wbpO – Polysaccharide biosynthesis protein in Bordetella pertussis

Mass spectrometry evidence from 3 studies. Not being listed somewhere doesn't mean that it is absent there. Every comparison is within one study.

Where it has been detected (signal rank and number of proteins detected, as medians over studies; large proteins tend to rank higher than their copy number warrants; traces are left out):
• cultured cells: no. 240 of 1900 (2 studies, 46 to 430)

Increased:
• Bordetella pertussis Tohama I cultured in Steiner-Scholte medium | iron-depleted vs iron-replete medium, wild type | quantified only in WT iron-depleted (n=4)
• Bordetella pertussis Tohama I cells grown in Stainer-Scholte medium | 50 mM MgSO4 modulating conditions vs non-modulating conditions, in wild type | 6.5-fold (n=5)

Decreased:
• Bordetella pertussis Tohama I cultured in Steiner-Scholte medium | hfq deletion vs wild type, both in iron-depleted medium | quantified only in WT iron-depleted (n=4)